**Homo sapiens Hyaluronan and proteoglycan link protein 3 (HAPLN3)**

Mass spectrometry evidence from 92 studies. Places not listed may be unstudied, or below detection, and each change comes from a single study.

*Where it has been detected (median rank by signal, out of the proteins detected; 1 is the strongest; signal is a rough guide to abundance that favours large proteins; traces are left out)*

- articular chondrocytes; #180 of 7200 (1 study)
- outer annulus fibrosus; #86 of 1500 (1 study)
- inner annulus fibrosus; #110 of 970 (1 study)
- NP/inner annulus fibrosus; #120 of 990 (1 study)
- nucleus pulposus; #120 of 830 (1 study)
- breast milk; #200 of 460 (1 study)
- lentoid bodies; #910 of 8700 (1 study)
- carotid atherosclerotic plaque; #800 of 4400 (1 study)
- articular cartilage; #320 of 630 (3 studies, 290 to 2200)
- carotid artery; #600 of 2200 (1 study)
- thoracic aorta; #1100 of 6800 (1 study)
- vitreous humor; #360 of 640 (1 study)
- blood outgrowth endothelial cells; #1400 of 8300 (1 study)
- endothelial colony forming cells; #1400 of 8300 (1 study)
- femoral artery; #980 of 3600 (1 study)
- aortic valve; #1000 of 3800 (1 study)
- mitral valve; #1200 of 3000 (1 study)
- chorionic villi; #870 of 1500 (1 study)
- breast tumor; #2300 of 6700 (1 study)
- infrarenal aorta; #1400 of 2300 (1 study)
- pancreatic tumor; #2900 of 8200 (2 studies, 1800 to 3900)
- liver endothelial cells; #2900 of 8400 (1 study)
- left ventricle myocardium; #1800 of 2800 (1 study)
- IGROV1 cells; #2400 of 5200 (1 study)
- muscle-tendon tissue; #2000 of 3000 (1 study)
- iPSC-derived midbrain progenitor cells; #3000 of 6700 (1 study)
- skull; #2200 of 3300 (1 study)
- Ishikawa cells; #3100 of 6800 (1 study)
- embryoid bodies; #3800 of 9500 (1 study)
- pancreatic stroma; #2900 of 5300 (1 study)
- pleura; #3100 of 5500 (1 study)
- cardiac endothelial cells; #3800 of 8400 (1 study)
- U2OS cells; #4000 of 8300 (2 studies, 2500 to 5500)
- valve interstitial cells; #3900 of 7600 (1 study)
- HUVEC; #4300 of 8900 (2 studies, 2200 to 6300)
- breast; #3700 of 6600 (2 studies, 3000 to 4400)
- embryonic stem cells; #3900 of 7100 (2 studies, 3600 to 4200)
- lung; #4400 of 8800 (1 study)
- hESC-derived organoids; #4000 of 7200 (1 study)
- dermal microvascular endothelial cells; #3900 of 6500 (1 study)
- pancreas; #3900 of 6400 (2 studies, 3400 to 4300)
- induced pluripotent stem cells; #4300 of 7800 (5 studies, 4200 to 5000)
- midbrain organoids; #3900 of 6300 (1 study)
- aortic endothelial cells; #4600 of 8600 (1 study)
- tumor; #3900 of 6200 (1 study)
- lung endothelial cells; #4700 of 8500 (1 study)
- brain endothelial cells; #4700 of 8500 (1 study)
- ovarian tumor; #4500 of 7300 (1 study)
- LS1034 cells; #4700 of 7900 (1 study)
- PANC-1 cells; #5000 of 8400 (3 studies, 3800 to 5300)
- liver metastasis; #4800 of 7000 (1 study)
- kidney endothelial cells; #5500 of 8500 (1 study)
- foreskin fibroblasts; #5700 of 9000 (1 study)
- colorectal tumor; #6400 of 10000 (1 study)
- head and neck squamous cell carcinoma tumor; #6200 of 9200 (1 study)

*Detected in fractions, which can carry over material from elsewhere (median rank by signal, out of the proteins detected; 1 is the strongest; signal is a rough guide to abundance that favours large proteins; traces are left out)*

- PANC-1 cells, extracellular vesicles; #39 of 2500 (1 study)
- H522 cells, culture medium; #150 of 1300 (1 study)
- HEK293T cells, extracellular vesicles; #210 of 2100 (2 studies, 200 to 210)
- cardiac progenitor cells, extracellular vesicles; #160 of 1100 (1 study)
- aorta, heparin cation exchange peak; #230 of 1900 (1 study)
- aorta, whole extract; #190 of 1200 (1 study)
- bone marrow mesenchymal stromal cells, culture medium; #260 of 1900 (1 study)
- aorta, anion exchange late peak; #240 of 1200 (1 study)
- MDA-MB-231 cells, extracellular vesicles; #340 of 1900 (1 study)
- aorta, anion exchange early peak; #270 of 1200 (1 study)
- AGS cells, extracellular vesicles; #300 of 1400 (1 study)
- amniotic fluid, extracellular vesicles; #350 of 1900 (1 study)
- AGS cells, extracellular vesicles (Homo sapiens with Helicobacter pylori); #320 of 1600 (1 study)
- HEK293T cells, culture medium; #320 of 1600 (1 study)
- Expi293F cells, extracellular vesicles; #490 of 2900 (1 study)
- ascites, extracellular vesicles; #400 of 1500 (1 study)
- ASC52telo cells, extracellular vesicles; #660 of 3700 (1 study)
- mesenchymal stromal cells, extracellular vesicles; #520 of 2200 (1 study)
- nasal epithelial cells, mucus; #940 of 4000 (1 study)

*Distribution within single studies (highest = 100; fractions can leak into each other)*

- HCC1187 cells 100, HCC1569 cells 86, BT-549 cells 38, HCC1937 cells 31, down to LCC2 cells 20
- HCC1599 cells 100, HCC2157 cells 44, HCC1937 cells 25, MDA-MB-453 cells 23, down to MDA-MB-231 cells 22
- embryoid bodies 100, embryonic stem cells 78, foreskin fibroblasts 41

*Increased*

- cultured human aortic endothelial cells | interferon gamma vs untreated | 8.3-fold (n=2)
- concentrated conditioned medium of human bone marrow-derived multipotent stromal cells cultured in serum-free medium | IFN-gamma vs untreated | 17-fold (n=4)
- concentrated conditioned medium of human bone marrow-derived multipotent stromal cells cultured in serum-free medium | CHIR99021 plus IFN-gamma vs untreated | 15-fold (n=4)
- cultured human brain endothelial cells | interferon gamma vs untreated | 5.9-fold (n=3)
- pan-cytokeratin-positive keratinocytes laser-microdissected from FFPE skin biopsies of people | toxic epidermal necrolysis vs healthy skin | quantified only in TEN (n=5)
- human HAP1 wild-type cells | IFNγ vs untreated | 2-fold (n=3)
- human FreeStyle 293-F (HEK293) suspension cells | AAV5 triple transfection (72 h) vs mock transfection | 2.2-fold (n=3)
- cultured human umbilical vein endothelial cells | interferon gamma vs untreated | 5.6-fold (n=3)
- human induced pluripotent stem cells 201B7 vs human dermal fibroblasts HDF1388 in culture | iPSC 201B7 vs parental dermal fibroblasts | 7.7-fold (n=3)
- culture medium of human kidney PDGFRβ+ mesenchymal cells | TGF-β1 (48 h) vs untreated | 2-fold (n=3)
- culture medium of human kidney PDGFRβ+ mesenchymal cells | TGF-β1 (72 h) vs untreated | 2.4-fold (n=3)
- culture medium of human kidney PDGFRβ+ mesenchymal cells | TGF-β1 (96 h) vs untreated | 2.2-fold (n=3)
- left ventricular myocardial tissue of human adults | aortic valve stenosis vs mitral valve regurgitation | 3.1-fold (n=17)
- conditioned medium of human LX-2 hepatic stellate cell line | TGF-β1 vs untreated | 2-fold (n=4)
- human NCI-H1944 lung adenocarcinoma cells | IFN-γ (24 h) vs no IFN-γ, both with negative control siRNA | 4.3-fold (n=3)
- human NCI-H1944 lung adenocarcinoma cells | IFN-γ (48 h) vs no IFN-γ, both with negative control siRNA | 2.4-fold (n=3)
- human NCI-H1944 lung adenocarcinoma cells | IFN-γ (24 h) vs no IFN-γ, both with PTP4A1 siRNA | 3.3-fold (n=3)
- human NCI-H1944 lung adenocarcinoma cells | IFN-γ (48 h) vs no IFN-γ, both with PTP4A1 siRNA | 1.9-fold (n=3)
- human OCI-Ly8 diffuse large B cell lymphoma cells | DOT1L inhibitor plus EZH2 inhibitor vs DMSO | 2-fold (n=4)
- human PANC-1 pancreatic cancer cells | RMC-7977 (24 h) vs DMSO | 2.6-fold (n=3)
- human PANC-1 pancreatic cancer cells | RMC-7977 (168 h) vs DMSO | 3.2-fold (n=3)
- conditioned medium of placenta-derived mesenchymal stromal cells from human donors | IL-1β priming vs unprimed | 2.4-fold (n=3)
- laser-microdissected cells from formalin-fixed prostate tissue of a patient with signet ring cell carcinoma | signet ring carcinoma cells vs non-cancerous epithelial cells | quantified only in signet ring cells (n=3)

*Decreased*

- 10-week cortical organoids differentiated from human induced pluripotent stem cells vs human induced pluripotent stem cells (UCLiOO017-A-1 line) | cortical organoids (IDMA medium) vs undifferentiated iPSCs | quantified only in iPSC (n=3)
- cultured human dermal microvascular endothelial cells from foreskin | 100 µM vemurafenib vs DMSO control (1 h) | 1.3-fold (n=3)
- embryoid bodies differentiated from human hi12 iPSCs vs human hi12 induced pluripotent stem cells | embryoid bodies vs iPSCs | 3.8-fold (n=3)
- embryoid bodies differentiated from human HS980 embryonic stem cells vs human HS980 embryonic stem cells | embryoid body differentiation vs undifferentiated stem cells | 2.2-fold (n=3)
- human HMC3 microglial cells | narciclasine (24 h) vs DMSO | 1.7-fold (n=3)
- human hiPSC-derived Ngn2-induced neurons vs human hiPSCs | Ngn2-induced neurons (18 days) vs hiPSCs | 13-fold (n=2)
- human iPSC-derived cells carrying doxycycline-inducible NGN2, cultured feeder-free | day 7 of neuronal induction vs undifferentiated iPSCs | quantified only in iPSC (n=3)
- human iPSC-derived cells carrying doxycycline-inducible NGN2, cultured feeder-free | day 14 of neuronal induction vs undifferentiated iPSCs | quantified only in iPSC (n=3)
- infrarenal abdominal aorta tissue from human adults | aneurysm tissue without thrombus vs control aorta | 3.8-fold (n=5)
- human induced pluripotent stem cells differentiated into keratinocytes in culture | day 17 of differentiation vs day 0 | quantified only in Day 0 (n=5)
- serum-free culture medium of human MDA-MB-231 breast cancer cells | palbociclib (7 days) vs DMSO | 1.4-fold (n=3)

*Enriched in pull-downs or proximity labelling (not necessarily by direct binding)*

- streptavidin pull-downs of surface proximity-biotinylated proteins from human BLM melanoma cells | anti-PD-L1 proximity biotinylation pull-down vs IgG1 isotype control | 4-fold (n=3)

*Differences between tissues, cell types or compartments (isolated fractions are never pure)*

- Homo sapiens cardiac progenitor cells extracellular vesicles | P1 subpopulation vs unfractionated bulk sEVs | 3.3-fold higher (n=4)
- Homo sapiens cardiac progenitor cells extracellular vesicles | P2 subpopulation vs unfractionated bulk sEVs | 1.6-fold higher (n=4)
- Homo sapiens cardiac progenitor cells extracellular vesicles | P3 subpopulation vs unfractionated bulk sEVs | 2.2-fold lower (n=4)
- small extracellular vesicles from human cardiac progenitor cell cultures, SEC-separated | P1 vs P2 subpopulation | 2.2-fold higher (n=4)
- small extracellular vesicles from human cardiac progenitor cell cultures, SEC-separated | P3 vs P2 subpopulation | 4.1-fold lower (n=4)
- Homo sapiens | foreskin fibroblasts vs H9 embryonic stem cells | 1.9-fold lower (n=3)
- serum-free conditioned medium of human MRC5 lung fibroblasts | extracellular vesicle fraction vs soluble factor fraction | quantified only in EV fraction (n=5)
- Homo sapiens | subacromial bursa vs supraspinatus tendon | 4.4-fold lower (n=7)